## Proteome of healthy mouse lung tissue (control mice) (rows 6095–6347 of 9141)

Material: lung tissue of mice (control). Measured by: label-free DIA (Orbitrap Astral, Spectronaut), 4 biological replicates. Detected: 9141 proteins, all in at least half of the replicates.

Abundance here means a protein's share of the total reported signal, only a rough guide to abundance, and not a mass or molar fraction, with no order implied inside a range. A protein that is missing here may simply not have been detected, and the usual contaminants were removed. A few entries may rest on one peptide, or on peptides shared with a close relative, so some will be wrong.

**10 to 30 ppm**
{"gene name": "Aar2", "protein id": "Q9D2V5", "protein name": "Protein AAR2 homolog"}
{"gene name": "Abca7", "protein id": "Q91V24", "protein name": "ATP-binding cassette sub-family A member 7"}
{"gene name": "Abcc10", "protein id": "Q8R4P9", "protein name": "ATP-binding cassette sub-family C member 10"}
{"gene name": "Abl1", "protein id": "P00520", "protein name": "Tyrosine-protein kinase ABL1"}
{"gene name": "Acot8", "protein id": "P58137", "protein name": "Acyl-coenzyme A thioesterase 8"}
{"gene name": "Agmo", "protein id": "Q8BS35", "protein name": "Alkylglycerol monooxygenase"}
{"gene name": "Aig1", "protein id": "Q9D8B1", "protein name": "Androgen-induced gene 1 protein"}
{"gene name": "Alg11", "protein id": "Q3TZM9", "protein name": "GDP-Man:Man(3)GlcNAc(2)-PP-Dol alpha-1,2-mannosyltransferase"}
{"gene name": "Ankrd28", "protein id": "Q505D1", "protein name": "Serine/threonine-protein phosphatase 6 regulatory ankyrin repeat subunit A"}
{"gene name": "Ap4b1", "protein id": "Q9WV76", "protein name": "AP-4 complex subunit beta-1"}
{"gene name": "Arap2", "protein id": "Q8BZ05", "protein name": "Arf-GAP with Rho-GAP domain, ANK repeat and PH domain-containing protein 2"}
{"gene name": "Arid4b", "protein id": "A2CG63", "protein name": "AT-rich interactive domain-containing protein 4B"}
{"gene name": "Atxn7l3b", "protein id": "Q3UD01", "protein name": "Ataxin-7-like protein 3B"}
{"gene name": "B3glct", "protein id": "Q8BHT6", "protein name": "Beta-1,3-glucosyltransferase"}
{"gene name": "B4gat1", "protein id": "Q8BWP8", "protein name": "Beta-1,4-glucuronyltransferase 1"}
{"gene name": "Bacc1", "protein id": "Q9DCT6", "protein name": "BPTF-associated chromatin complex component 1"}
{"gene name": "Bach1", "protein id": "P97302", "protein name": "Transcription regulator protein BACH1"}
{"gene name": "Bclaf3", "protein id": "A2AG58", "protein name": "BCLAF1 and THRAP3 family member 3"}
{"gene name": "Brca2", "protein id": "P97929", "protein name": "Breast cancer type 2 susceptibility protein homolog"}
{"gene name": "C1qa", "protein id": "P98086", "protein name": "Complement C1q subcomponent subunit A"}
{"gene name": "Cactin", "protein id": "Q9CS00", "protein name": "Splicing factor Cactin"}
{"gene name": "Capn7", "protein id": "Q9R1S8", "protein name": "Calpain-7"}
{"gene name": "Casd1", "protein id": "Q7TN73", "protein name": "N-acetylneuraminate (7)9-O-acetyltransferase"}
{"gene name": "Castor1", "protein id": "Q9CWQ8", "protein name": "Cytosolic arginine sensor for mTORC1 subunit 1"}
{"gene name": "Ccdc85b", "protein id": "Q6PDY0", "protein name": "Coiled-coil domain-containing protein 85B"}
{"gene name": "Ccl21b", "protein id": "P86792", "protein name": "C-C motif chemokine 21b"}
{"gene name": "Cdc42ep5", "protein id": "Q9Z0X0", "protein name": "Cdc42 effector protein 5"}
{"gene name": "Cdk14", "protein id": "O35495", "protein name": "Cyclin-dependent kinase 14"}
{"gene name": "Cep290", "protein id": "Q6A078", "protein name": "Centrosomal protein of 290 kDa"}
{"gene name": "Cep63", "protein id": "Q3UPP8", "protein name": "Centrosomal protein of 63 kDa"}
{"gene name": "Cfap298", "protein id": "Q8BL95", "protein name": "Cilia- and flagella-associated protein 298"}
{"gene name": "Chd2", "protein id": "E9PZM4", "protein name": "Chromodomain-helicase-DNA-binding protein 2"}
{"gene name": "Ciao1", "protein id": "Q99KN2", "protein name": "Probable cytosolic iron-sulfur protein assembly protein CIAO1"}
{"gene name": "Clcn7", "protein id": "O70496", "protein name": "H(+)/Cl(-) exchange transporter 7"}
{"gene name": "Cmtm8", "protein id": "Q9CZR4", "protein name": "CKLF-like MARVEL transmembrane domain-containing protein 8"}
{"gene name": "Cnep1r1", "protein id": "Q3UJ81", "protein name": "Nuclear envelope phosphatase-regulatory subunit 1"}
{"gene name": "Cnst", "protein id": "Q8CBC4", "protein name": "Consortin"}
{"gene name": "Col4a4", "protein id": "Q9QZR9", "protein name": "Collagen alpha-4(IV) chain"}
{"gene name": "Col7a1", "protein id": "Q63870", "protein name": "Collagen alpha-1(VII) chain"}
{"gene name": "Cpa3", "protein id": "P15089", "protein name": "Mast cell carboxypeptidase A"}
{"gene name": "Cpeb2", "protein id": "Q812E0", "protein name": "Cytoplasmic polyadenylation element-binding protein 2"}
{"gene name": "Csnk1g1", "protein id": "Q8BTH8", "protein name": "Casein kinase I isoform gamma-1"}
{"gene name": "Ctdnep1", "protein id": "Q3TP92", "protein name": "CTD nuclear envelope phosphatase 1"}
{"gene name": "Cuedc2", "protein id": "Q9CXX9", "protein name": "CUE domain-containing protein 2"}
{"gene name": "Cwc15", "protein id": "Q9JHS9", "protein name": "Spliceosome-associated protein CWC15 homolog"}
{"gene name": "Cyp2e1", "protein id": "Q05421", "protein name": "Cytochrome P450 2E1"}
{"gene name": "Dap", "protein id": "Q91XC8", "protein name": "Death-associated protein 1"}
{"gene name": "Dcaf6", "protein id": "Q9DC22", "protein name": "DDB1- and CUL4-associated factor 6"}
{"gene name": "Ddx31", "protein id": "Q6NZQ2", "protein name": "ATP-dependent DNA helicase DDX31"}
{"gene name": "Decr2", "protein id": "Q9WV68", "protein name": "Peroxisomal 2,4-dienoyl-CoA reductase [(3E)-enoyl-CoA-producing]"}
{"gene name": "Dennd2a", "protein id": "Q8C4S8", "protein name": "DENN domain-containing protein 2A"}
{"gene name": "Dennd5a", "protein id": "Q6PAL8", "protein name": "DENN domain-containing protein 5A"}
{"gene name": "Dpy19l1", "protein id": "A6X919", "protein name": "Protein C-mannosyl-transferase DPY19L1"}
{"gene name": "Dpysl5", "protein id": "Q9EQF6", "protein name": "Dihydropyrimidinase-related protein 5"}
{"gene name": "Dus2", "protein id": "Q9D7B1", "protein name": "tRNA-dihydrouridine(20) synthase [NAD(P)+]-like"}
{"gene name": "Dusp22", "protein id": "Q99N11", "protein name": "Dual specificity protein phosphatase 22"}
{"gene name": "Ebna1bp2", "protein id": "Q9D903", "protein name": "Probable rRNA-processing protein EBP2"}
{"gene name": "Eif1a", "protein id": "Q60872", "protein name": "Eukaryotic translation initiation factor 1A"}
{"gene name": "Enpp1", "protein id": "P06802", "protein name": "Ectonucleotide pyrophosphatase/phosphodiesterase family member 1"}
{"gene name": "Enpp2", "protein id": "Q9R1E6", "protein name": "Autotaxin"}
{"gene name": "Enpp3", "protein id": "Q6DYE8", "protein name": "Ectonucleotide pyrophosphatase/phosphodiesterase family member 3"}
{"gene name": "Ep400", "protein id": "Q8CHI8", "protein name": "E1A-binding protein p400"}
{"gene name": "Erbb3", "protein id": "Q61526", "protein name": "Receptor tyrosine-protein kinase erbB-3"}
{"gene name": "Erlin1", "protein id": "Q91X78", "protein name": "Erlin-1"}
{"gene name": "Extl2", "protein id": "Q9ES89", "protein name": "Exostosin-like 2"}
{"gene name": "Fam13a", "protein id": "Q8BGI4", "protein name": "Protein FAM13A"}
{"gene name": "Fam210a", "protein id": "Q8BGY7", "protein name": "Protein FAM210A"}
{"gene name": "Fbxo45", "protein id": "Q8K3B1", "protein name": "F-box/SPRY domain-containing protein 1"}
{"gene name": "Filip1", "protein id": "Q9CS72", "protein name": "Filamin-A-interacting protein 1"}
{"gene name": "Fkbp14", "protein id": "P59024", "protein name": "Peptidyl-prolyl cis-trans isomerase FKBP14"}
{"gene name": "Fnbp4", "protein id": "Q6ZQ03", "protein name": "Formin-binding protein 4"}
{"gene name": "Fut8", "protein id": "Q9WTS2", "protein name": "Alpha-(1,6)-fucosyltransferase"}
{"gene name": "Galnt18", "protein id": "Q8K1B9", "protein name": "Polypeptide N-acetylgalactosaminyltransferase 18"}
{"gene name": "Gan", "protein id": "Q8CA72", "protein name": "Gigaxonin"}
{"gene name": "Gbp5", "protein id": "Q8CFB4", "protein name": "Guanylate-binding protein 5"}
{"gene name": "Gcc1", "protein id": "Q9D4H2", "protein name": "GRIP and coiled-coil domain-containing protein 1"}
{"gene name": "Gemin5", "protein id": "Q8BX17", "protein name": "Gem-associated protein 5"}
{"gene name": "Gigyf1", "protein id": "Q99MR1", "protein name": "GRB10-interacting GYF protein 1"}
{"gene name": "Gmip", "protein id": "Q6PGG2", "protein name": "GEM-interacting protein"}
{"gene name": "Gpc6", "protein id": "Q9R087", "protein name": "Glypican-6"}
{"gene name": "Grap2", "protein id": "O89100", "protein name": "GRB2-related adaptor protein 2"}
{"gene name": "Grb14", "protein id": "Q9JLM9", "protein name": "Growth factor receptor-bound protein 14"}
{"gene name": "Gtf2h4", "protein id": "O70422", "protein name": "General transcription factor IIH subunit 4"}
{"gene name": "Hace1", "protein id": "Q3U0D9", "protein name": "E3 ubiquitin-protein ligase HACE1"}
{"gene name": "Hax1", "protein id": "O35387", "protein name": "HCLS1-associated protein X-1"}
{"gene name": "Hdac3", "protein id": "O88895", "protein name": "Histone deacetylase 3"}
{"gene name": "Hspa1a", "protein id": "Q61696", "protein name": "Heat shock 70 kDa protein 1A"}
{"gene name": "Hycc2", "protein id": "Q8C729", "protein name": "Hyccin 2"}
{"gene name": "Ift56", "protein id": "Q8BS45", "protein name": "Intraflagellar transport protein 56"}
{"gene name": "Ift81", "protein id": "O35594", "protein name": "Intraflagellar transport protein 81 homolog"}
{"gene name": "Il3ra", "protein id": "P26952", "protein name": "Interleukin-3 receptor subunit alpha"}
{"gene name": "Itgb2l", "protein id": "Q3UV74", "protein name": "Integrin beta-2-like protein"}
{"gene name": "Itprip", "protein id": "Q3TNL8", "protein name": "Inositol 1,4,5-trisphosphate receptor-interacting protein"}
{"gene name": "Kbtbd2", "protein id": "G3X9X1", "protein name": "Kelch repeat and BTB domain-containing protein 2"}
{"gene name": "Kct2", "protein id": "Q8K201", "protein name": "Keratinocyte-associated transmembrane protein 2"}
{"gene name": "Kndc1", "protein id": "Q0KK55", "protein name": "Kinase non-catalytic C-lobe domain-containing protein 1"}
{"gene name": "Kti12", "protein id": "Q9D1R2", "protein name": "Protein KTI12 homolog"}
{"gene name": "Lig1", "protein id": "P37913", "protein name": "DNA ligase 1"}
{"gene name": "Lrat", "protein id": "Q9JI60", "protein name": "Lecithin retinol acyltransferase"}
{"gene name": "Lsm14b", "protein id": "Q8CGC4", "protein name": "Protein LSM14 homolog B"}
{"gene name": "Maco1", "protein id": "Q7TQE6", "protein name": "Macoilin"}
{"gene name": "Mad1l1", "protein id": "Q9WTX8", "protein name": "Mitotic spindle assembly checkpoint protein MAD1"}
{"gene name": "Mapkapk3", "protein id": "Q3UMW7", "protein name": "MAP kinase-activated protein kinase 3"}
{"gene name": "Marchf5", "protein id": "Q3KNM2", "protein name": "E3 ubiquitin-protein ligase MARCHF5"}
{"gene name": "Masp1", "protein id": "P98064", "protein name": "Mannan-binding lectin serine protease 1"}
{"gene name": "Mbd3", "protein id": "Q9Z2D8", "protein name": "Methyl-CpG-binding domain protein 3"}
{"gene name": "Med16", "protein id": "Q6PGF3", "protein name": "Mediator of RNA polymerase II transcription subunit 16"}
{"gene name": "Med29", "protein id": "Q9DB91", "protein name": "Mediator of RNA polymerase II transcription subunit 29"}
{"gene name": "Med4", "protein id": "Q9CQA5", "protein name": "Mediator of RNA polymerase II transcription subunit 4"}
{"gene name": "Mical3", "protein id": "Q8CJ19", "protein name": "[F-actin]-monooxygenase MICAL3"}
{"gene name": "Miga1", "protein id": "Q4QQM5", "protein name": "Mitoguardin 1"}
{"gene name": "Mindy2", "protein id": "Q6PDI6", "protein name": "Ubiquitin carboxyl-terminal hydrolase MINDY-2"}
{"gene name": "Mrfap1", "protein id": "Q9CQL7", "protein name": "MORF4 family-associated protein 1"}
{"gene name": "Mrgbp", "protein id": "Q9DAT2", "protein name": "MRG/MORF4L-binding protein"}
{"gene name": "Mrpl18", "protein id": "Q9CQL5", "protein name": "Large ribosomal subunit protein uL18m"}
{"gene name": "Mrpl41", "protein id": "Q9CQN7", "protein name": "Large ribosomal subunit protein mL41"}
{"gene name": "Mrtfb", "protein id": "P59759", "protein name": "Myocardin-related transcription factor B"}
{"gene name": "Msh6", "protein id": "P54276", "protein name": "DNA mismatch repair protein Msh6"}
{"gene name": "Mtfp1", "protein id": "Q9CRB8", "protein name": "Mitochondrial fission process protein 1"}
{"gene name": "Mustn1", "protein id": "Q99JI1", "protein name": "Musculoskeletal embryonic nuclear protein 1"}
{"gene name": "Nagpa", "protein id": "Q8BJ48", "protein name": "N-acetylglucosamine-1-phosphodiester alpha-N-acetylglucosaminidase"}
{"gene name": "Ncbp3", "protein id": "Q8BZR9", "protein name": "Nuclear cap-binding protein subunit 3"}
{"gene name": "Ndufaf1", "protein id": "Q9CWX2", "protein name": "Complex I intermediate-associated protein 30, mitochondrial"}
{"gene name": "Ndufaf5", "protein id": "A2APY7", "protein name": "Arginine-hydroxylase NDUFAF5, mitochondrial"}
{"gene name": "Nhsl2", "protein id": "B1AXH1", "protein name": "NHS-like protein 2"}
{"gene name": "Nip7", "protein id": "Q9CXK8", "protein name": "60S ribosome subunit biogenesis protein NIP7 homolog"}
{"gene name": "Nol11", "protein id": "Q8BJW5", "protein name": "Nucleolar protein 11"}
{"gene name": "Nosip", "protein id": "Q9D6T0", "protein name": "Nitric oxide synthase-interacting protein"}
{"gene name": "Nr2c2", "protein id": "P49117", "protein name": "Nuclear receptor subfamily 2 group C member 2"}
{"gene name": "Nsun6", "protein id": "Q7TS68", "protein name": "tRNA (cytosine(72)-C(5))-methyltransferase NSUN6"}
{"gene name": "Oas1a", "protein id": "P11928", "protein name": "2'-5'-oligoadenylate synthase 1A"}
{"gene name": "ODAD3", "protein id": "Q8BSN3", "protein name": "Outer dynein arm-docking complex subunit 3"}
{"gene name": "Odr4", "protein id": "Q4PJX1", "protein name": "Protein odr-4 homolog"}
{"gene name": "Olfml2a", "protein id": "Q8BHP7", "protein name": "Olfactomedin-like protein 2A"}
{"gene name": "P01634", "protein id": "P01634", "protein name": "Ig kappa chain V-V region MOPC 21"}
{"gene name": "P01674", "protein id": "P01674", "protein name": "Ig kappa chain V-III region PC 2154"}
{"gene name": "Pan2", "protein id": "Q8BGF7", "protein name": "PAN2-PAN3 deadenylation complex catalytic subunit Pan2"}
{"gene name": "Parl", "protein id": "Q5XJY4", "protein name": "Presenilin-associated rhomboid-like protein, mitochondrial"}
{"gene name": "Parvg", "protein id": "Q9ERD8", "protein name": "Gamma-parvin"}
{"gene name": "Pcmtd2", "protein id": "Q8BHD8", "protein name": "Protein-L-isoaspartate O-methyltransferase domain-containing protein 2"}
{"gene name": "Pdcd11", "protein id": "Q6NS46", "protein name": "Protein RRP5 homolog"}
{"gene name": "Pde8b", "protein id": "E9Q4S1", "protein name": "High affinity cAMP-specific and IBMX-insensitive 3',5'-cyclic phosphodiesterase 8B"}
{"gene name": "Pdzd11", "protein id": "Q9CZG9", "protein name": "PDZ domain-containing protein 11"}
{"gene name": "Pet117", "protein id": "P0DJF2", "protein name": "Protein PET117 homolog, mitochondrial"}
{"gene name": "Phip", "protein id": "Q8VDD9", "protein name": "PH-interacting protein"}
{"gene name": "Pias4", "protein id": "Q9JM05", "protein name": "E3 SUMO-protein ligase PIAS4"}
{"gene name": "Pid1", "protein id": "Q3UBG2", "protein name": "PTB-containing, cubilin and LRP1-interacting protein"}
{"gene name": "Pik3r6", "protein id": "Q3U6Q4", "protein name": "Phosphoinositide 3-kinase regulatory subunit 6"}
{"gene name": "Plat", "protein id": "P11214", "protein name": "Tissue-type plasminogen activator"}
{"gene name": "Plcxd3", "protein id": "Q8BLJ3", "protein name": "PI-PLC X domain-containing protein 3"}
{"gene name": "Plxnc1", "protein id": "Q9QZC2", "protein name": "Plexin-C1"}
{"gene name": "Pm20d1", "protein id": "Q8C165", "protein name": "N-fatty-acyl-amino acid synthase/hydrolase PM20D1"}
{"gene name": "Polb", "protein id": "Q8K409", "protein name": "DNA polymerase beta"}
{"gene name": "Pou2f1", "protein id": "P25425", "protein name": "POU domain, class 2, transcription factor 1"}
{"gene name": "Prex1", "protein id": "Q69ZK0", "protein name": "Phosphatidylinositol 3,4,5-trisphosphate-dependent Rac exchanger 1 protein"}
{"gene name": "Prkag2", "protein id": "Q91WG5", "protein name": "5'-AMP-activated protein kinase subunit gamma-2"}
{"gene name": "Prkcb", "protein id": "P68404", "protein name": "Protein kinase C beta type"}
{"gene name": "Prkx", "protein id": "Q922R0", "protein name": "cAMP-dependent protein kinase catalytic subunit PRKX"}
{"gene name": "Prpf39", "protein id": "Q8K2Z2", "protein name": "Pre-mRNA-processing factor 39"}
{"gene name": "Pus7", "protein id": "Q91VU7", "protein name": "Pseudouridylate synthase 7 homolog"}
{"gene name": "Pym1", "protein id": "Q8CHP5", "protein name": "Partner of Y14 and mago"}
{"gene name": "Q91Z58", "protein id": "Q91Z58", "protein name": "Uncharacterized protein C6orf132 homolog"}
{"gene name": "Q9CRW3", "protein id": "Q9CRW3", "protein name": "UPF0538 protein C2orf76 homolog"}
{"gene name": "Qpctl", "protein id": "Q8BH73", "protein name": "Glutaminyl-peptide cyclotransferase-like protein"}
{"gene name": "Qsox2", "protein id": "Q3TMX7", "protein name": "Sulfhydryl oxidase 2"}
{"gene name": "Rab24", "protein id": "P35290", "protein name": "Ras-related protein Rab-24"}
{"gene name": "Rab3ip", "protein id": "Q68EF0", "protein name": "Rab-3A-interacting protein"}
{"gene name": "Rad50", "protein id": "P70388", "protein name": "DNA repair protein RAD50"}
{"gene name": "Raf1", "protein id": "Q99N57", "protein name": "RAF proto-oncogene serine/threonine-protein kinase"}
{"gene name": "Ranbp10", "protein id": "Q6VN19", "protein name": "Ran-binding protein 10"}
{"gene name": "Rbm15", "protein id": "Q0VBL3", "protein name": "RNA-binding protein 15"}
{"gene name": "Rbm22", "protein id": "Q8BHS3", "protein name": "Pre-mRNA-splicing factor RBM22"}
{"gene name": "Rcor3", "protein id": "Q6PGA0", "protein name": "REST corepressor 3"}
{"gene name": "Rfc5", "protein id": "Q9D0F6", "protein name": "Replication factor C subunit 5"}
{"gene name": "Rgl3", "protein id": "Q3UYI5", "protein name": "Ral guanine nucleotide dissociation stimulator-like 3"}
{"gene name": "Rgs19", "protein id": "Q9CX84", "protein name": "Regulator of G-protein signaling 19"}
{"gene name": "Rilp", "protein id": "Q5ND29", "protein name": "Rab-interacting lysosomal protein"}
{"gene name": "Ripk3", "protein id": "Q9QZL0", "protein name": "Receptor-interacting serine/threonine-protein kinase 3"}
{"gene name": "Rmnd1", "protein id": "Q8CI78", "protein name": "Required for meiotic nuclear division protein 1 homolog"}
{"gene name": "Rnasel", "protein id": "Q05921", "protein name": "2-5A-dependent ribonuclease"}
{"gene name": "Rnf25", "protein id": "Q9QZR0", "protein name": "E3 ubiquitin-protein ligase RNF25"}
{"gene name": "Rp1", "protein id": "P56716", "protein name": "Oxygen-regulated protein 1"}
{"gene name": "Rrp15", "protein id": "Q9CYX7", "protein name": "RRP15-like protein"}
{"gene name": "Rrp9", "protein id": "Q91WM3", "protein name": "U3 small nucleolar RNA-interacting protein 2"}
{"gene name": "Rxra", "protein id": "P28700", "protein name": "Retinoic acid receptor RXR-alpha"}
{"gene name": "Saa1", "protein id": "P05366", "protein name": "Serum amyloid A-1 protein"}
{"gene name": "Sbno1", "protein id": "Q689Z5", "protein name": "Protein strawberry notch homolog 1"}
{"gene name": "Sbspon", "protein id": "Q3UPR9", "protein name": "Somatomedin-B and thrombospondin type-1 domain-containing protein"}
{"gene name": "Scnn1a", "protein id": "Q61180", "protein name": "Epithelial sodium channel subunit alpha"}
{"gene name": "Scnn1b", "protein id": "Q9WU38", "protein name": "Epithelial sodium channel subunit beta"}
{"gene name": "Selenow", "protein id": "P63300", "protein name": "Selenoprotein W"}
{"gene name": "Senp7", "protein id": "Q8BUH8", "protein name": "Sentrin-specific protease 7"}
{"gene name": "Sestd1", "protein id": "Q80UK0", "protein name": "SEC14 domain and spectrin repeat-containing protein 1"}
{"gene name": "Sgms1", "protein id": "Q8VCQ6", "protein name": "Phosphatidylcholine:ceramide cholinephosphotransferase 1"}
{"gene name": "Sgpp1", "protein id": "Q9JI99", "protein name": "Sphingosine-1-phosphate phosphatase 1"}
{"gene name": "Sh2d4a", "protein id": "Q9D7V1", "protein name": "SH2 domain-containing protein 4A"}
{"gene name": "Slc11a2", "protein id": "P49282", "protein name": "Natural resistance-associated macrophage protein 2"}
{"gene name": "Slc25a15", "protein id": "Q9WVD5", "protein name": "Mitochondrial ornithine transporter 1"}
{"gene name": "Slc25a42", "protein id": "Q8R0Y8", "protein name": "Mitochondrial coenzyme A transporter SLC25A42"}
{"gene name": "Slc37a1", "protein id": "Q8R070", "protein name": "Glucose-6-phosphate exchanger SLC37A1"}
{"gene name": "Slc8a1", "protein id": "P70414", "protein name": "Sodium/calcium exchanger 1"}
{"gene name": "Smap", "protein id": "Q9R0P4", "protein name": "Small acidic protein"}
{"gene name": "Smg5", "protein id": "Q6ZPY2", "protein name": "Nonsense-mediated mRNA decay factor SMG5"}
{"gene name": "Snx11", "protein id": "Q91WL6", "protein name": "Sorting nexin-11"}
{"gene name": "Snx16", "protein id": "Q8C080", "protein name": "Sorting nexin-16"}
{"gene name": "Snx8", "protein id": "Q8CFD4", "protein name": "Sorting nexin-8"}
{"gene name": "Sos1", "protein id": "Q62245", "protein name": "Son of sevenless homolog 1"}
{"gene name": "Sowahc", "protein id": "Q8C0J6", "protein name": "Ankyrin repeat domain-containing protein SOWAHC"}
{"gene name": "Spats2l", "protein id": "Q91WJ7", "protein name": "SPATS2-like protein"}
{"gene name": "Spint2", "protein id": "Q9WU03", "protein name": "Kunitz-type protease inhibitor 2"}
{"gene name": "Steep1", "protein id": "Q8VDP2", "protein name": "STING ER exit protein"}
{"gene name": "Stxbp5", "protein id": "Q8K400", "protein name": "Syntaxin-binding protein 5"}
{"gene name": "Surf6", "protein id": "P70279", "protein name": "Surfeit locus protein 6"}
{"gene name": "Swi5", "protein id": "Q8K3D3", "protein name": "DNA repair protein SWI5 homolog"}
{"gene name": "Syne3", "protein id": "Q4FZC9", "protein name": "Nesprin-3"}
{"gene name": "Tbc1d23", "protein id": "Q8K0F1", "protein name": "TBC1 domain family member 23"}
{"gene name": "Tcea3", "protein id": "P23881", "protein name": "Transcription elongation factor A protein 3"}
{"gene name": "Tfcp2", "protein id": "Q9ERA0", "protein name": "Alpha-globin transcription factor CP2"}
{"gene name": "Tk2", "protein id": "Q9R088", "protein name": "Thymidine kinase 2, mitochondrial"}
{"gene name": "Tmed3", "protein id": "Q78IS1", "protein name": "Transmembrane emp24 domain-containing protein 3"}
{"gene name": "Tmem201", "protein id": "A2A8U2", "protein name": "Transmembrane protein 201"}
{"gene name": "Tmem222", "protein id": "Q8BVA2", "protein name": "Transmembrane protein 222"}
{"gene name": "Tmem260", "protein id": "Q8BMD6", "protein name": "Protein O-mannosyl-transferase TMEM260"}
{"gene name": "Tmub1", "protein id": "Q9JMG3", "protein name": "Transmembrane and ubiquitin-like domain-containing protein 1"}
{"gene name": "Tnfaip2", "protein id": "Q61333", "protein name": "Tumor necrosis factor alpha-induced protein 2"}
{"gene name": "Tox4", "protein id": "Q8BU11", "protein name": "TOX high mobility group box family member 4"}
{"gene name": "Trex1", "protein id": "Q91XB0", "protein name": "Three-prime repair exonuclease 1"}
{"gene name": "Trmt10c", "protein id": "Q3UFY8", "protein name": "tRNA methyltransferase 10 homolog C"}
{"gene name": "Tsc22d4", "protein id": "Q9EQN3", "protein name": "TSC22 domain family protein 4"}
{"gene name": "Ttc1", "protein id": "Q91Z38", "protein name": "Tetratricopeptide repeat protein 1"}
{"gene name": "Ttc33", "protein id": "Q9D6K7", "protein name": "Tetratricopeptide repeat protein 33"}
{"gene name": "Ttc5", "protein id": "Q99LG4", "protein name": "Tetratricopeptide repeat protein 5"}
{"gene name": "Tut1", "protein id": "Q8R3F9", "protein name": "Speckle targeted PIP5K1A-regulated poly(A) polymerase"}
{"gene name": "Txlnb", "protein id": "Q8VBT1", "protein name": "Beta-taxilin"}
{"gene name": "Ubap2", "protein id": "Q91VX2", "protein name": "Ubiquitin-associated protein 2"}
{"gene name": "Ubl7", "protein id": "Q91W67", "protein name": "Ubiquitin-like protein 7"}
{"gene name": "Ubr3", "protein id": "Q5U430", "protein name": "E3 ubiquitin-protein ligase UBR3"}
{"gene name": "Ubr5", "protein id": "Q80TP3", "protein name": "E3 ubiquitin-protein ligase UBR5"}
{"gene name": "Upk3b", "protein id": "Q80YF6", "protein name": "Uroplakin-3b"}
{"gene name": "Uqcc4", "protein id": "Q6RUT7", "protein name": "Ubiquinol-cytochrome c reductase complex assembly factor 4"}
{"gene name": "Vamp4", "protein id": "O70480", "protein name": "Vesicle-associated membrane protein 4"}
{"gene name": "Vps72", "protein id": "Q62481", "protein name": "Vacuolar protein sorting-associated protein 72 homolog"}
{"gene name": "Wars2", "protein id": "Q9CYK1", "protein name": "Tryptophan--tRNA ligase, mitochondrial"}
{"gene name": "Wdr24", "protein id": "Q8CFJ9", "protein name": "GATOR2 complex protein WDR24"}
{"gene name": "Wdr70", "protein id": "Q3TWF6", "protein name": "WD repeat-containing protein 70"}
{"gene name": "Wnt3a", "protein id": "P27467", "protein name": "Protein Wnt-3a"}
{"gene name": "Ylpm1", "protein id": "Q9R0I7", "protein name": "YLP motif-containing protein 1"}
{"gene name": "Zbtb4", "protein id": "Q5F293", "protein name": "Zinc finger and BTB domain-containing protein 4"}
{"gene name": "Zc3h14", "protein id": "Q8BJ05", "protein name": "Zinc finger CCCH domain-containing protein 14"}
{"gene name": "Zdhhc13", "protein id": "Q9CWU2", "protein name": "Palmitoyltransferase ZDHHC13"}
{"gene name": "Zfand1", "protein id": "Q8BFR6", "protein name": "AN1-type zinc finger protein 1"}
{"gene name": "Zfp36l1", "protein id": "P23950", "protein name": "mRNA decay activator protein ZFP36L1"}
{"gene name": "Zng1", "protein id": "Q8VEH6", "protein name": "Zinc-regulated GTPase metalloprotein activator 1"}